Title: Danio rerio ndufs4 (NADH dehydrogenase [ubiquinone] iron-sulfur protein 4, mitochondrial) [Q502E4]

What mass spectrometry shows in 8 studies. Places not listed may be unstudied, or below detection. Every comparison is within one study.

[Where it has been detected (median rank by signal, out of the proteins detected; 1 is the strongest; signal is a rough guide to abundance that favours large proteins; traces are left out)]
* ventricle — no. 330 of 5000 (1 study)
* atrium — no. 440 of 5300 (1 study)
* larval trunk — no. 470 of 5700 (1 study)
* liver — no. 670 of 5200 (1 study)
* eye — no. 760 of 2700 (1 study)
* larva — no. 720 of 1300 (1 study)
* endothelial cells — no. 1100 of 2000 (1 study)
* sperm — no. 3000 of 4700 (1 study)
* PAC2 cells — no. 3900 of 6400 (1 study)

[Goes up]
* day 28 (late stationary phase) vs day 4 (early exponential phase) [zebrafish PAC2 embryonic cell line cultured cells]: 1.9x (n=3)